## PDS5B – PDS5 cohesin associated factor B in Bos taurus [F1N7G8]

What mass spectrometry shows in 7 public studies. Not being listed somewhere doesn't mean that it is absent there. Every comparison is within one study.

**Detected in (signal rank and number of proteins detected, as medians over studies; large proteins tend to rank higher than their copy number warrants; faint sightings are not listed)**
• peripheral blood lymphocytes — rank 740 of 1900 (1 study)
• testis — rank 1200 of 4400 (1 study)
• arcuate nucleus — rank 1200 of 4300 (1 study)
• anterior pituitary — rank 1200 of 3800 (1 study)
• rumen epithelium — rank 1500 of 3000 (1 study)
• myoblasts — rank 2300 of 4800 (1 study)
• blastocyst — rank 1600 of 2300 (1 study)